Mycobacterium tuberculosis 4-hydroxy-tetrahydrodipicolinate synthase (dapA)

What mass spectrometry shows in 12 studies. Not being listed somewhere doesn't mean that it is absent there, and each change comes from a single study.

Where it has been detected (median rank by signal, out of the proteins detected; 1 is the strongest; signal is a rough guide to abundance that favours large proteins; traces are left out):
cultured cells: #520 of 2100 (10 studies, middle half 360 to 640)

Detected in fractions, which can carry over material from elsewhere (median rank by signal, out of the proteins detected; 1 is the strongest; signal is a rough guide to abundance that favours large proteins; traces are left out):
cultured cells, culture medium: #190 of 760 (2 studies, 180 to 200)

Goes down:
culture filtrate of Mycobacterium tuberculosis clinical isolate S169 cultures | acid stress pH 4.5 vs pH 6.5 | 5.3x (n=3)